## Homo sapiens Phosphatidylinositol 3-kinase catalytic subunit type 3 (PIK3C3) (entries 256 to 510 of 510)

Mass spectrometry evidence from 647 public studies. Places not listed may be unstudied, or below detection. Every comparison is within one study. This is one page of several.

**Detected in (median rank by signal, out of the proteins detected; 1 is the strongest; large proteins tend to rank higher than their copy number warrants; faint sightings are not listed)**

MelJuSo cells  rank 2800 of 5000 (2 studies, 2200 to 3300)
NB4 cells  rank 2700 of 4900 (2 studies, 2500 to 2900)
bronchoalveolar lavage fluid  rank 2600 of 4600 (1 study)
PC-3 cells  rank 3200 of 6900 (7 studies, 2200 to 4100)
ML-2 cells  rank 3000 of 5800 (1 study)
Ewing sarcoma xenograft tumors (Homo sapiens with Mus musculus)  rank 2900 of 5600 (1 study)
BLM cells  rank 3400 of 7700 (1 study)
PL-21 cells  rank 3000 of 5700 (1 study)
neural progenitor cells  rank 3400 of 7500 (2 studies, 3200 to 3600)
carotid atherosclerotic plaque  rank 2600 of 4400 (1 study)
HEK293 Flp-In cells  rank 3600 of 8400 (1 study)
MM6 cells  rank 3000 of 5900 (1 study)
heart  rank 2600 of 4400 (1 study)
HEK293T cells  rank 3200 of 6700 (22 studies, middle half 2600 to 3800)
umbilical vein endothelial cells  rank 3000 of 5900 (3 studies, 2600 to 3100)
MFM223 and MDA-MB-231 cells  rank 3300 of 6900 (1 study)
adrenal gland  rank 3300 of 6900 (2 studies, 2600 to 3900)
HaCaT cells  rank 3300 of 7100 (4 studies, 1300 to 4500)
HCT116 cells  rank 3200 of 6700 (17 studies, middle half 2700 to 3700)
stem cell-derived cerebral organoids  rank 3000 of 5600 (1 study)
iPSC-derived neurons  rank 3400 of 7500 (4 studies, 2900 to 4800)
SK-MEL-147 cells  rank 3600 of 8000 (1 study)
pericytes (Homo sapiens with Human immunodeficiency virus 1 with Severe acute respiratory syndrome coronavirus 2)  rank 3200 of 6500 (1 study)
monocyte-derived mature dendritic cells (Homo sapiens with Human alphaherpesvirus 2)  rank 2500 of 3800 (1 study)
U-87 MG cells  rank 3500 of 7900 (2 studies, 3100 to 4000)
pericytes (Homo sapiens with Severe acute respiratory syndrome coronavirus 2)  rank 3200 of 6500 (1 study)
iPSC-derived endothelial cells  rank 3300 of 6700 (1 study)
monocyte-derived mature dendritic cells (Homo sapiens with Human alphaherpesvirus 1)  rank 2500 of 3900 (1 study)
skeletal muscle myotubes  rank 2300 of 3300 (1 study)
mature monocyte-derived dendritic cells  rank 2500 of 3800 (1 study)
sperm  rank 3300 of 6800 (2 studies, 2500 to 4200)
HK-2 cells (Homo sapiens with Severe acute respiratory syndrome coronavirus 2)  rank 2600 of 4300 (1 study)
tumor pericytes  rank 3000 of 5600 (1 study)
EOL-1 cells  rank 3100 of 5900 (1 study)
AsPC-1 cells  rank 3300 of 6700 (1 study)
N/TERT keratinocytes  rank 2800 of 4700 (1 study)
thoracic aorta  rank 3400 of 6800 (1 study)
ERα-CALUX cells  rank 2800 of 4700 (1 study)
iPSC-derived dopaminergic neurons  rank 3800 of 8800 (1 study)
mobilized peripheral blood CD34+ cells  rank 3700 of 8300 (1 study)
RCC4 cells  rank 3300 of 6300 (1 study)
MD55A3 cells  rank 3600 of 7700 (1 study)
SK-OV-3 cells  rank 2900 of 4900 (2 studies, 2600 to 3100)
PLB-985 cells  rank 3200 of 5900 (1 study)
SNU-387 cells  rank 3300 of 6300 (2 studies, 2800 to 3800)
Mono-Mac-6 cells  rank 3200 of 6000 (1 study)
kidney tubulointerstitium  rank 3400 of 6800 (1 study)
naive T cells  rank 3000 of 5400 (1 study)
high-grade glioma  rank 2800 of 4600 (1 study)
substantia nigra  rank 3000 of 5200 (1 study)
DLD-1 cells  rank 3700 of 7800 (4 studies, 3000 to 4700)
HPAC cells  rank 3200 of 6100 (1 study)
coronary artery smooth muscle cells  rank 2600 of 4000 (1 study)
leukemic stem/progenitor cells  rank 3700 of 7800 (1 study)
CD34+ hematopoietic stem/progenitor cells  rank 3500 of 7000 (1 study)
Panc 10.05 cells  rank 3100 of 5500 (1 study)
H441 cells  rank 3700 of 7700 (2 studies, 3200 to 4100)
HEL cells  rank 3100 of 5500 (1 study)
monocyte-derived mature dendritic cells  rank 2600 of 3900 (1 study)
THP-1 cells (Homo sapiens with Semliki Forest virus)  rank 2900 of 4900 (1 study)
cultured adipocytes  rank 3300 of 6000 (1 study)
iPSC-derived astrocytes (Homo sapiens with JC polyomavirus)  rank 3700 of 7600 (1 study)
brain microvascular endothelial cells  rank 3100 of 5300 (3 studies, 2800 to 3700)
gingival fibroblasts (Homo sapiens with Human alphaherpesvirus 1)  rank 3000 of 5200 (1 study)
kidney  rank 3400 of 6400 (1 study)
HT-29 cells  rank 3900 of 8300 (4 studies, 3100 to 4400)
kidney cortex  rank 3300 of 6200 (1 study)
articular chondrocytes  rank 3600 of 7200 (1 study)
KM12L4a cells  rank 3200 of 5600 (1 study)
mature monocyte-derived dendritic cells (Homo sapiens with human herpesvirus 2)  rank 2600 of 3800 (1 study)
dentate gyrus  rank 3000 of 4900 (1 study)
pluripotent stem cells  rank 3200 of 5600 (1 study)
U251 cells  rank 3500 of 6600 (2 studies, 3200 to 3800)
VCaP cells  rank 3600 of 7100 (1 study)
Calu-3 cells  rank 3700 of 7400 (2 studies, 3000 to 4400)
LM3 cells  rank 3100 of 5300 (1 study)
AC16 cells (Homo sapiens with Severe acute respiratory syndrome coronavirus 2)  rank 2900 of 4400 (1 study)
temporal artery  rank 2800 of 4200 (1 study)
RKO cells  rank 3300 of 5900 (7 studies, 800 to 4000)
valve interstitial cells  rank 3800 of 7600 (1 study)
ovarian tumor  rank 3900 of 8100 (2 studies, 3900 to 4000)
brain  rank 3000 of 4900 (4 studies, 2500 to 3400)
A549 cells  rank 3700 of 7300 (17 studies, middle half 2600 to 3900)
SCC13 cells  rank 2900 of 4400 (1 study)
KG-1 cells  rank 3400 of 6000 (1 study)
BJ-5ta cells  rank 3500 of 6400 (1 study)
transplanted colon organoids  rank 3000 of 4700 (1 study)
JeKo-1 cells  rank 3300 of 5500 (1 study)
TT cells  rank 4000 of 8100 (1 study)
neutrophils  rank 3100 of 5000 (1 study)
microglia  rank 3800 of 7200 (1 study)
breast tumor  rank 3100 of 4900 (3 studies, 2800 to 3200)
memory T cells  rank 3300 of 5500 (1 study)
SK-N-BE(2) cells  rank 3700 of 6800 (2 studies, 3600 to 3700)
exocrine pancreas  rank 3400 of 5800 (2 studies, 2500 to 4300)
BT-20 cells  rank 4000 of 8100 (1 study)
colon  rank 3400 of 5600 (2 studies, 2000 to 4700)
NCI-H1975 cells  rank 4000 of 7900 (1 study)
UT-7 cells  rank 3500 of 5900 (1 study)
OVCAR-8 cells  rank 3700 of 6600 (1 study)
tonsil  rank 3200 of 5000 (1 study)
brain organoids (Homo sapiens with Oropouche virus)  rank 3300 of 5200 (1 study)
T cells  rank 3200 of 4800 (4 studies, 1500 to 3500)
Hep3B2.1-7 cells  rank 3700 of 6600 (1 study)
MCF-7 cells  rank 4000 of 7600 (10 studies, middle half 3200 to 4300)
H460 cells  rank 3700 of 6500 (1 study)
KG-1a cells  rank 3600 of 6000 (1 study)
EGI-1 cells  rank 3500 of 5800 (1 study)
KYSE-270 cells  rank 4200 of 8300 (1 study)
MOLT-4 cells  rank 3600 of 6100 (1 study)
pancreatic islets  rank 3900 of 6900 (1 study)
CD4+CCR6+ T cells  rank 3300 of 5000 (1 study)
IMR-90 cells  rank 4000 of 7500 (1 study)
cervical squamous cell carcinoma cells  rank 3700 of 6300 (1 study)
intestinal epithelial cell monolayers  rank 3500 of 5500 (1 study)
metastatic pancreatic ductal adenocarcinoma tumor  rank 3900 of 7000 (1 study)
pancreas  rank 3700 of 6300 (2 studies, 3600 to 3800)
hepatic stellate cells  rank 3800 of 6400 (1 study)
skin  rank 3300 of 4800 (3 studies, 3100 to 3500)
SW1463 cells  rank 4400 of 8600 (1 study)
skin tumor  rank 3800 of 6500 (1 study)
liver  rank 3600 of 5700 (4 studies, 3100 to 3900)
KM12 cells  rank 3900 of 6700 (1 study)
breast  rank 3800 of 6600 (2 studies, 3400 to 4300)
T47D cells  rank 3700 of 5900 (3 studies, 910 to 4400)
CD8+ CAR-T cells  rank 3800 of 6400 (1 study)
Huh7 cells  rank 4200 of 7900 (6 studies, 2300 to 5200)
NCI-H292 cells  rank 3700 of 6000 (1 study)
HFF-1 cells (Homo sapiens with Human betaherpesvirus 5)  rank 3400 of 5100 (1 study)
left ventricle  rank 4000 of 6700 (2 studies, 3400 to 4500)
colorectal cancer organoids  rank 3900 of 6300 (2 studies, 3500 to 4200)
Merkel cell carcinoma xenograft tumor (Homo sapiens with Mus musculus)  rank 5100 of 11000 (1 study)
proximal tubular epithelial cells  rank 3900 of 6400 (1 study)
astrocytes  rank 3700 of 5600 (1 study)
HMC3 cells  rank 4400 of 8100 (2 studies, 3900 to 5000)
22Rv1 cells  rank 4200 of 7300 (1 study)
HaCaT cells (Homo sapiens with Human alphaherpesvirus 1)  rank 3800 of 5800 (1 study)
LS1034 cells  rank 4400 of 7900 (1 study)
low-grade serous ovarian carcinoma cell lines  rank 3700 of 5500 (1 study)
Caco-2 cells  rank 4200 of 7100 (2 studies, 3900 to 4500)
SW480 cells  rank 4300 of 7400 (6 studies, 940 to 5100)
liver spheroids  rank 3900 of 5900 (1 study)
LNCaP cells  rank 4100 of 6700 (3 studies, 3300 to 4500)
skin organoid epidermis  rank 4200 of 7100 (1 study)
prostate cancer organoids  rank 4300 of 7100 (1 study)
peripheral blood AML blasts  rank 3800 of 5500 (1 study)
hippocampal graft (Homo sapiens with Mus musculus)  rank 4400 of 7600 (1 study)
enteroids  rank 4100 of 6300 (1 study)
astrocytes (Homo sapiens with Severe acute respiratory syndrome coronavirus 2)  rank 3900 of 5600 (1 study)
differentiated neural progenitor cells  rank 4000 of 5900 (1 study)
A549 cells (Homo sapiens with Human adenovirus C serotype 5)  rank 3900 of 5600 (1 study)
Caco-2 cells (Homo sapiens with Severe acute respiratory syndrome coronavirus 2)  rank 4500 of 7400 (1 study)
SKM-1 cells  rank 4100 of 6000 (1 study)
PANC-1 cells  rank 4500 of 7200 (4 studies, 3800 to 4700)
Mast97 cells  rank 5000 of 8700 (1 study)
A431 cells  rank 4800 of 8000 (2 studies, 4200 to 5300)
hESC-derived organoids  rank 4500 of 7200 (1 study)
esophagus  rank 4200 of 6000 (1 study)
telencephalic organoids  rank 4100 of 5900 (1 study)
medulloblastoma  rank 4700 of 7700 (2 studies, 4500 to 4900)
DAOY cells  rank 4500 of 7000 (1 study)
SW620 cells  rank 4400 of 6800 (3 studies, 780 to 4500)
gastric cancer cell lines  rank 4600 of 7500 (1 study)
colon cancer cells  rank 4200 of 6100 (1 study)
293T cells  rank 4700 of 7600 (1 study)
OECM-1 cells  rank 4400 of 6700 (1 study)
medulloblastoma tumor  rank 5000 of 8300 (1 study)
D283 Med cells  rank 5400 of 9600 (1 study)
293T cells (Homo sapiens with Severe acute respiratory syndrome coronavirus 2)  rank 4800 of 7600 (1 study)
lung tumor  rank 4500 of 6800 (2 studies, 4500 to 4600)
LPS141 cells  rank 5000 of 8200 (1 study)
trophectoderm-like cells  rank 5200 of 8600 (1 study)
KCNR cells  rank 5200 of 8700 (1 study)
BE(2)-C cells  rank 4900 of 7400 (1 study)
LNCaP AI cells  rank 4700 of 6700 (1 study)
MAST109 cells  rank 5400 of 8700 (1 study)
SW1990 cells  rank 4800 of 7000 (1 study)
Huh7 cells (Homo sapiens with Severe acute respiratory syndrome coronavirus 2)  rank 5100 of 7600 (1 study)

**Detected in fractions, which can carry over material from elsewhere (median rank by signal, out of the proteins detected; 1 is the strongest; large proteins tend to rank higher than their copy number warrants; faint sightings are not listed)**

ASC52telo cells, extracellular vesicles  rank 160 of 3700 (1 study)
colorectal cancer organoids, culture medium  rank 630 of 3700 (1 study)
fibroblasts, organelles (Homo sapiens with Murine respirovirus)  rank 940 of 6700 (1 study)
fibroblasts, organelles  rank 940 of 6700 (1 study)
K562 cells, lysosomes  rank 770 of 3700 (1 study)
K562 cells, lysosomal insoluble fraction  rank 870 of 3600 (1 study)
fibroblasts, cytosol  rank 1200 of 6100 (1 study)
SHEP21N cells, membranes  rank 840 of 3200 (1 study)
brain white matter, myelin  rank 1000 of 4600 (1 study)
fibroblasts, cytosol (Homo sapiens with Murine respirovirus)  rank 1200 of 5900 (1 study)
iPSC-derived cardiac fibroblast matrix, decellularized extracellular matrix  rank 1200 of 5700 (1 study)
A549 cells, late endosomes (Homo sapiens with Influenza A virus)  rank 1800 of 7200 (1 study)
A549 cells, early endosomes (Homo sapiens with Influenza A virus)  rank 2200 of 7400 (1 study)

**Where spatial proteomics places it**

cytosol  NCI-H727 cells, iNeurons
cytosol, including cytoskeleton  HCC827 cells
nucleus  CFBE41o- cells

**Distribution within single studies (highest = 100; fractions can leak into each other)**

HCC38 cells 100, T47D cells 90, SUM149PT cells 81, HCC1143 cells 73, down to MCF7 cells 53
SET-2 cells 100, HEL92.1.7 cells 99, RS4;11 cells 93, MM1 cells 92, down to SKM-1 cells 36
COG-LL-355h cells 100, REH cells 95, CCRF-SB cells 81, MN-60 cells 71, down to A3 cells 38
COR-L24 cells 100, TT cells 53, KYSE-270 cells 48, SU.86.86 cells 3
SK-N-AS cells 100, Jurkat cells 67, HEK293T cells 58, CAL-33 cells 42
SNU-387 cells 100, PH5CH hepatocytes 82, SNU-182 cells 82, HepG2 cells 81, down to HuH-1 cells 43
BLM cells 100, SK-MEL-147 cells 95, SK-MEL-2 cells 90, NCI-H1975 cells 76, down to MCF7 cells 33
MIA PaCa-2 cells 100, AsPC-1 cells 69, Panc 10.05 cells 66, HPAC cells 65, down to SW1990 cells 22
SNU-387 cells 100, SNU-182 cells 83, PH5CH cells 82, HepG2 cells 82, down to HuH-1 cells 44
fractions of neural stem cells: cytosol 100, whole 72, nucleus 29
fractions of MDA-MB-231 cells: small extracellular vesicles 100, blebbisomes 52, motile vesicles 39, large extracellular vesicles 35

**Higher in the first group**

covalent PIN1 inhibitor CL71 vs DMSO [cultured human cells]: 1.3× (n=2)
5 µM FRB44 vs untreated [patient-derived GNS166 glioma stem cells cultured as adherent neural stem cell cultures]: 1.6× (n=4)
5 µM FRB56 vs untreated [patient-derived GNS166 glioma stem cells cultured as adherent neural stem cell cultures]: 1.7× (n=4)
hepatocellular carcinoma tumor vs adjacent non-tumor tissue [liver tissue from patients with hepatocellular carcinoma]: 1.7× (n=124)
Zika virus Pf13 (48 h) vs mock-infected [human primary myoblasts from quadriceps muscle]: quantified only in Pf13 48 h (n=3)
2% DMSO vs N2B27 medium without DMSO [human naive pluripotent stem cells differentiated in 2D culture toward trophectoderm]: 1.5×

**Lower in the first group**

DZNep vs vehicle, SARS-CoV-2 infected [human A549-ACE2 cells]: quantified only in SARS-CoV-2 vehicle (n=4)
EBV infection (2 days) vs uninfected [primary B cells isolated from human peripheral blood and cultured]: 1.3× (n=3)
EBV infection (4 days) vs uninfected [primary B cells isolated from human peripheral blood and cultured]: 1.6× (n=3)
EBV infection (7 days) vs uninfected [primary B cells isolated from human peripheral blood and cultured]: 1.6× (n=3)
EBV infection (14 days) vs uninfected [primary B cells isolated from human peripheral blood and cultured]: 1.4× (n=3)
CHIR99021 plus IFN-gamma vs untreated [concentrated conditioned medium of human bone marrow-derived multipotent stromal cells cultured in serum-free medium]: 1.6× (n=4)
cortical organoids (BrainPhys medium) vs undifferentiated iPSCs [10-week cortical organoids differentiated from human induced pluripotent stem cells vs human induced pluripotent stem cells (UCLiOO017-A-1 line)]: 1.8× (n=3)
cerebral amyloid angiopathy vs non-demented controls (Braak 0-3) [frontal cortex tissue homogenates from human donors]: 1.7× (n=5)
day 21 of neuronal differentiation vs undifferentiated iPSCs [human KOLF2.1J iPSCs differentiated into neurons in culture]: 1.6× (n=5)
day 28 of neuronal differentiation vs undifferentiated iPSCs [human KOLF2.1J iPSCs differentiated into neurons in culture]: 1.8× (n=5)
day 5 vs day 0 of doxycycline-induced NGN3 differentiation [human NGN3-inducible iPSC-derived neurons (NGN3m line) differentiated in culture]: 1.6× (n=3)
day 7 of differentiation vs day 0 iPSCs [human Ff-I01 iPSCs differentiated into hepatocyte-like cells in 2D culture]: 1.6× (n=3)
day 9 of differentiation vs day 0 iPSCs [human Ff-I01 iPSCs differentiated into hepatocyte-like cells in 2D culture]: 1.5× (n=3)
day 11 of differentiation vs day 0 iPSCs [human Ff-I01 iPSCs differentiated into hepatocyte-like cells in 2D culture]: 1.6× (n=3)
day 13 of differentiation vs day 0 iPSCs [human Ff-I01 iPSCs differentiated into hepatocyte-like cells in 2D culture]: 1.6× (n=3); this study has 2 more such comparisons
ATP6V1E1 knockdown vs non-targeting control [lysosomes isolated by Lyso-IP from human K562 CRISPRi cells (total lysosomal extract)]: 1.4× (n=3)
LNCaP prostate cancer cells vs benign RWPE-1 cells, both in MEM [human LNCaP prostate cancer cells vs human RWPE-1 benign prostate epithelial cells]: 1.5× (n=3)
long-term estrogen-deprived (LTED) vs parental, both serum-starved and unstimulated [human MCF7 breast cancer cells]: 1.6× (n=3)
day 10 vs day 1 of differentiation, with IGF1 [primary human myotubes differentiated in culture from skeletal muscle myoblasts in serum-free medium]: 1.8× (n=4)
DNMT3L knockout vs wild type [chromatin-enriched fraction of human H9 naive pluripotent stem cells]: 1.6× (n=3)
5 uM brequinar (24 h) vs DMSO [human PaTu-8988T pancreatic cancer cells]: 1.4× (n=3)
retinoic acid (7 days) vs vehicle [human SH-SY5Y neuroblastoma cells]: 1.6× (n=3)
H2O2 (60 min) vs untreated [chromatin fraction of human U2OS cells]: 1.5× (n=4)
1 mM glyoxal (48 h) vs untreated [primary human umbilical vein endothelial cells (HUVEC)]: 1.6× (n=4)

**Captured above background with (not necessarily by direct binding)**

FLAG-SPSB1 pull-down vs empty vector pull-down [anti-FLAG pull-downs from human 293FT cells]: quantified only in SPSB1 bait (n=4)
HA-miniTurboID-DPP9 S730A pull-down vs cells without bait, both with thapsigargin [streptavidin pull-downs of biotinylated proteins from human HEK293 DPP9 knockout Flp-In T-REx cells]: quantified only in mTB-DPP9 S730A bait (n=2)
TurboID-TMEM192 vs cytosolic TurboID-NES, both after starvation and replenishment [streptavidin pull-downs of biotinylated proteins from human Flp-In T-REx 293 cells expressing TurboID fusions]: quantified only in TMEM192 replenished (n=3)
XO44 probe vs no probe [XO44 kinase-probe pull-downs from human HEK293T cells]: 2.5× (n=2)
TRMT112-BirA* pull-down vs BirA* alone [BioID streptavidin pull-downs from human HEK293T cells]: 4× (n=5)
TRMT112-BirA* pull-down vs eGFP-BirA* [BioID streptavidin pull-downs from human HEK293T cells]: 3.1× (n=5)
probe XO44 (2 µM, 1 h) vs DMSO [probe-labelled proteins enriched by NeutrAvidin pull-down from human Jurkat cells]: 3.5× (n=3)
IFNAR2-TurboID vs Lyn11-GFP-TurboID, no IFN-α2 [streptavidin pull-downs of biotinylated proteins from human MRC-5/hTERT lung fibroblasts expressing TurboID fusions]: 2.4× (n=3)
1 µM XO44 probe vs no probe (DMSO only) [XO44 probe pull-downs from human MV4-11 cells]: 9.1× (n=2)

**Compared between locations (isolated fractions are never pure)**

nucleus vs cytosol, resting cells [Homo sapiens CD4+ T cells]: 2.6× lower (n=3)
membrane/organelle fraction vs cytosol, resting cells [Homo sapiens CD4+ T cells]: 1.4× lower (n=3)
HT-29 cells vs iPSCs [Homo sapiens]: 1.5× lower (n=3)
KURAMOCHI vs OVSAHO cells [Homo sapiens]: 2.4× lower (n=6)
KURAMOCHI vs NIHOVCAR3 cells [Homo sapiens]: 2.7× lower (n=6)
liver sinusoidal endothelial cells vs hepatocytes [Homo sapiens]: 3.6× higher (n=3)
MoVes vs small EVs [extracellular vesicles from human MDA-MB-231 breast cancer cells]: 2.4× lower (n=3)
nucleus vs whole cell input [human neural stem cells]: 2.5× lower (n=4)
nucleus vs cytosol [human neural stem cells]: 3.4× lower (n=4)

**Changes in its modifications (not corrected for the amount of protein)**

S164 phosphorylation (Q8NEB9): additional 10% serum (10 min) vs untreated [human SU-DHL-4 cells]: 7.8× higher (n=4)
S563 phosphorylation (Q8NEB9): 30 min anti-IgM stimulation vs unstimulated, both with DMSO solvent [human BL-2 Burkitt lymphoma cells]: 2.6× higher (n=2)